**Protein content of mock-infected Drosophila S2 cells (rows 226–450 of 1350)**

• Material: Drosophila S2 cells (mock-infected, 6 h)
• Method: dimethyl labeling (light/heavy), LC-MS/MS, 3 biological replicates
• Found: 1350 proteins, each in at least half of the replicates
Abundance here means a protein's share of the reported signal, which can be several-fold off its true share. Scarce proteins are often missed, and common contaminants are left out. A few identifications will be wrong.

symbol,description,share (%)
Rpn1,26S proteasome non-ATPase regulatory subunit 2,0.1
nop5,Nucleolar protein 58,0.1
Nph,GEO09167p1,0.1
Prosbeta2,Proteasome subunit beta type,0.1
eIF2alpha,Eukaryotic translation initiation factor 2 subunit 1,0.1
flr,Actin-interacting protein 1,0.1
Psa,Aminopeptidase,0.1
eIF3b,Eukaryotic translation initiation factor 3 subunit B,0.1
anon-WO0118547.398,LD45254p,0.099
cathD,Cathepsin D,0.098
Rpn2,26S proteasome non-ATPase regulatory subunit 1,0.098
GlyRS,Glycine--tRNA ligase,0.098
Arf1,ADP-ribosylation factor 1,0.098
Cs1,"Probable citrate synthase, mitochondrial",0.097
Dmel\CG5355,Prolyl endopeptidase,0.097
RpL12,Large ribosomal subunit protein uL11,0.096
GCS2beta,Glucosidase 2 subunit beta,0.095
AMPdeam,AMP deaminase,0.093
Sh3beta,SH3 domain-binding glutamic acid-rich protein homolog,0.093
Rpn6,26S proteasome non-ATPase regulatory subunit 11,0.093
GH07925p,"Short/branched chain specific acyl-CoA dehydrogenase, mitochondrial",0.092
RPA1,Replication protein A 70 kDa DNA-binding subunit,0.091
Etfb,Electron transfer flavoprotein subunit beta,0.09
Mtpbeta,acetyl-CoA C-acyltransferase,0.09
Fim,Fimbrin,0.09
hoip,NHP2-like protein 1 homolog,0.089
Vinc,Vinculin,0.089
AspRS,"Aspartate--tRNA ligase, cytoplasmic",0.089
Prosbeta1,Proteasome subunit beta type,0.088
Prosbeta5,Proteasome subunit beta type,0.088
Fer1HCH,Ferritin heavy chain,0.086
Prosalpha4,Proteasome subunit alpha type-7-1,0.085
Pep,Zinc finger protein on ecdysone puffs,0.085
Echs1,"Probable enoyl-CoA hydratase, mitochondrial",0.085
prtp,Thioredoxin domain-containing protein 5 homolog,0.085
Act42A,Actin-42A,0.084
Men,Malic enzyme,0.084
Prosalpha3,Proteasome subunit alpha type-4,0.084
anon-WO0153538.36,GM14349p,0.084
Taldo,Probable transaldolase,0.083
Acly,ATP-citrate synthase,0.082
Tm1,"Tropomyosin-1, isoforms 9A/A/B",0.081
rin,AT27578p,0.081
FASN1,Fatty acid synthase,0.081
RnrL,Ribonucleoside-diphosphate reductase large subunit,0.081
IleRS,"Isoleucine--tRNA ligase, cytoplasmic",0.081
PCNA,Proliferating cell nuclear antigen,0.081
Dmel\CG4598,"Enoyl-CoA delta isomerase 1, mitochondrial",0.08
Nop60B,H/ACA ribonucleoprotein complex subunit 4,0.079
Rpt1,26S proteasome regulatory subunit 7,0.079
Sams,S-adenosylmethionine synthase,0.078
RpS26,Small ribosomal subunit protein eS26,0.077
RpL32,Large ribosomal subunit protein eL32,0.077
Pdcd4,Programmed cell death protein 4,0.076
Mlc-c,Myosin-2 essential light chain,0.076
AsnRS,"Asparagine--tRNA ligase, cytoplasmic",0.076
Acadvl,"Very long-chain specific acyl-CoA dehydrogenase, mitochondrial",0.075
RpL35,Large ribosomal subunit protein uL29,0.075
eIF3e,Eukaryotic translation initiation factor 3 subunit E,0.074
Rpt5,26S proteasome regulatory complex subunit p50,0.074
Fkbp39,39 kDa FK506-binding nuclear protein,0.074
msk,D-Importin 7/RanBP7,0.073
Vha55,V-type proton ATPase subunit B,0.073
gammaCOP,Coatomer subunit gamma,0.072
Prosbeta4,Proteasome subunit beta type,0.071
PHGPx,Glutathione peroxidase,0.071
Map205,205 kDa microtubule-associated protein,0.071
Dmel\CG12065,GH15213p,0.07
Idh3a,"Probable isocitrate dehydrogenase [NAD] subunit alpha, mitochondrial",0.07
Dmel\CG3609,"Trans-1,2-dihydrobenzene-1,2-diol dehydrogenase",0.07
cpa,F-actin-capping protein subunit alpha,0.07
eIF3d1,Eukaryotic translation initiation factor 3 subunit D-1,0.07
Prosalpha5,Proteasome subunit alpha type-5,0.07
Top2,DNA topoisomerase 2,0.069
RpS27,40S ribosomal protein S27,0.068
EndoGI,"Endonuclease G inhibitor, isoform A",0.068
Manf,Mesencephalic astrocyte-derived neurotrophic factor homolog,0.068
Rpt4,Regulatory particle triple-A ATPase 4,0.068
Ogdh1,"2-oxoglutarate dehydrogenase, mitochondrial",0.068
GluProRS,Bifunctional glutamate/proline--tRNA ligase,0.068
rept,RuvB-like helicase 2,0.068
Cse1,Exportin-2,0.067
Pgam1,Phosphoglycerate mutase,0.067
RpS12,Small ribosomal subunit protein eS12,0.066
Ubqn,Ubiquilin-like protein,0.066
nudC,Nuclear migration protein nudC,0.064
Mcad,"Medium-chain specific acyl-CoA dehydrogenase, mitochondrial",0.064
P32,CG6459 protein,0.064
rhea,"Rhea, isoform H",0.063
bsf,"Leucine-rich PPR motif-containing protein, mitochondrial",0.063
Khc,Kinesin heavy chain,0.063
Rpt6,26S proteasome regulatory subunit 8,0.063
Prosbeta7,Proteasome subunit beta type-4,0.063
Rpt2,26S proteasome regulatory subunit 4,0.062
kra,Protein krasavietz,0.062
shrb,Charged multivesicular body protein 4,0.062
Nop56,Nucleolar protein 56,0.061
RpS20,Small ribosomal subunit protein uS10,0.061
dj-1beta,Protein dj-1beta,0.061
PCB,Pyruvate carboxylase,0.06
Pen,Importin subunit alpha,0.06
Fmr1,Fragile X messenger ribonucleoprotein 1 homolog,0.06
pepCG10602,Leukotriene A(4) hydrolase,0.06
Rpn9,26S proteasome non-ATPase regulatory subunit 13,0.059
eIF3g1,Eukaryotic translation initiation factor 3 subunit G-1,0.059
alt,"Aluminum tubes, isoform A",0.058
Aats-tyr,Tyrosine--tRNA ligase,0.058
Aos1,SUMO-activating enzyme subunit 1,0.057
BcDNA:RE33866,ATP synthase F1 subunit epsilon,0.057
Prosalpha2,Proteasome subunit alpha type-2,0.057
sqh,Myosin regulatory light chain sqh,0.057
Nasp,Nuclear autoantigenic sperm protein homolog,0.057
Vha26,V-type proton ATPase subunit E,0.056
Got1,"Aspartate aminotransferase, cytoplasmic",0.056
Dmel\CG1416,LD43819p,0.056
Uch,Ubiquitin carboxyl-terminal hydrolase,0.056
eRF3,"Eukaryotic translation release factor 3, isoform A",0.056
Rpt3,26S proteasome regulatory subunit 6B,0.056
Alat,alanine transaminase,0.056
eIF3h,Eukaryotic translation initiation factor 3 subunit H,0.056
Gapdh1,Glyceraldehyde-3-phosphate dehydrogenase 1,0.055
MetRS,"Methionine--tRNA ligase, cytoplasmic",0.055
UK114,RutC family protein UK114,0.054
Sec31,Protein transport protein Sec31A,0.054
pzg,LD15904p,0.054
Uba2,SUMO-activating enzyme subunit,0.053
Cth,cystathionine gamma-lyase,0.053
Nup358,E3 SUMO-protein ligase RanBP2,0.052
Rpn8,26S proteasome non-ATPase regulatory subunit 7,0.052
eIF1,Eukaryotic translation initiation factor eIF1,0.052
skap,Succinyl-CoA ligase subunit beta,0.052
Sod2,"Superoxide dismutase [Mn], mitochondrial",0.051
glo,AT27789p,0.051
Prx3,"Thioredoxin-dependent peroxide reductase, mitochondrial",0.051
RpL36A,IP17351p,0.051
Prx6c,1-Cys peroxiredoxin,0.051
Dmel\CG3226,Calcyclin-binding protein,0.051
RpL38,Large ribosomal subunit protein eL38,0.05
vig,LD07162p,0.05
blanks,Blanks,0.05
Ar5,LD24679p,0.05
pont,RuvB-like helicase 1,0.05
Mgtor,Nucleoprotein TPR,0.049
Pgd,"6-phosphogluconate dehydrogenase, decarboxylating",0.049
eIF3k,Eukaryotic translation initiation factor 3 subunit K,0.049
Irp-1B,Aconitate hydratase,0.049
RanGAP,Ran GTPase-activating protein,0.049
Rpn7,26S proteasome non-ATPase regulatory subunit 6,0.049
Dld,Dihydrolipoyl dehydrogenase,0.048
Prosbeta6,Proteasome subunit beta type-1,0.048
Sec24CD,LP05220p,0.048
Dmel\CG31075,"Uncharacterized protein, isoform A",0.048
eRF1,Eukaryotic peptide chain release factor subunit 1,0.048
Hrb87F,Heterogeneous nuclear ribonucleoprotein 87F,0.048
RPA2,CG9273 protein,0.048
SF2,LD40489p,0.048
Rpn5,GH11341p,0.047
Rpn3,Probable 26S proteasome non-ATPase regulatory subunit 3,0.047
Capr,Caprin homolog,0.047
CNPYb,Canopy b,0.047
O-fut1,GDP-fucose protein O-fucosyltransferase 1,0.047
HnRNP-K,"Heterogeneous nuclear ribonucleoprotein K, isoform E",0.047
Fum1,fumarate hydratase,0.047
Lam,Lamin Dm0,0.047
vig2,SD06613p,0.046
Uggt,UDP-glucose:glycoprotein glucosyltransferase,0.046
shi,Dynamin,0.046
Trap1,"Heat shock protein 75 kDa, mitochondrial",0.046
boca,LDLR chaperone boca,0.045
Dmel\CG2004,LD10016p,0.045
Ar2,"Uncharacterized protein, isoform A",0.045
eIF3m,Eukaryotic translation initiation factor 3 subunit M,0.045
Tpi,Triosephosphate isomerase,0.045
CG17896,"Probable methylmalonate-semialdehyde/malonate-semialdehyde dehydrogenase [acylating], mitochondrial",0.045
Arpc1,Actin-related protein 2/3 complex subunit,0.044
Dmel\CG9752,Queuosine 5'-phosphate N-glycosylase/hydrolase,0.044
ValRS,Valine--tRNA ligase,0.044
M9PCA2,Acetyltransferase component of pyruvate dehydrogenase complex,0.044
Rbp2,,0.044
Ref1,LD24793p,0.044
Uch-L5,Ubiquitin carboxyl-terminal hydrolase,0.043
CtBP,C-terminal-binding protein,0.043
Art1,type I protein arginine methyltransferase,0.043
HIP-R/HIP,Hsc70-interacting protein 2,0.043
Usp14,Ubiquitin carboxyl-terminal hydrolase,0.043
Ndf,Cytokine-like nuclear factor N-PAC,0.043
Scsalpha1,"Succinate--CoA ligase [ADP/GDP-forming] subunit alpha, mitochondrial",0.042
cpb,F-actin-capping protein subunit beta,0.042
EfTuM,Elongation factor Tu,0.042
HisRS,histidine--tRNA ligase,0.042
Ar3,BcDNA.GH10614,0.042
ApepP,Xaa-Pro aminopeptidase ApepP,0.041
Dmel\CG10512,SD05439p1,0.041
Nopp140,"Nopp140, isoform E",0.041
rump,FI21236p1,0.041
wal,Electron transfer flavoprotein subunit alpha,0.041
Caf1-55,Chromatin assembly factor 1 p55 subunit,0.041
Anp32a,Acidic leucine-rich nuclear phosphoprotein 32 family member A,0.041
cPges,Cytosolic Prostaglandin E synthase,0.041
Aats-lys,Lysine--tRNA ligase,0.04
GstE6,Glutathione S transferase E6,0.04
Pdhb,"Pyruvate dehydrogenase E1 component subunit beta, mitochondrial",0.039
RpS5a/RpS5b,Small ribosomal subunit protein uS7A,0.039
GstO3,Glutathione S transferase O3,0.038
Naa40,N-alpha-acetyltransferase 40,0.038
CG10417,Probable protein phosphatase CG10417,0.038
Mo25,Protein Mo25,0.038
Dhc64C,"Dynein heavy chain, cytoplasmic",0.038
eIF3j,Eukaryotic translation initiation factor 3 subunit J,0.038
Dmel\CG12171,RE01652p,0.038
Tbca,Tubulin-specific chaperone A,0.037
vib,MIP08680p,0.037
Dmel\CG4199,"Uncharacterized protein, isoform A",0.037
eIF6,Eukaryotic translation initiation factor 6,0.037
Arpc2,Actin-related protein 2/3 complex subunit 2,0.037
Prp19,Pre-mRNA-processing factor 19,0.037
sgl,UDP-glucose 6-dehydrogenase,0.037
Septin1,Septin-1,0.037
Fdh,Alcohol dehydrogenase class-3,0.037
Nat1,,0.037
Grx3,LD40224p,0.037
Rpn11,26S proteasome non-ATPase regulatory subunit 14,0.036
dHspB8,LD37169p,0.036
Dmel\CG6180,GH25425p,0.036
hts,Protein hu-li tai shao,0.036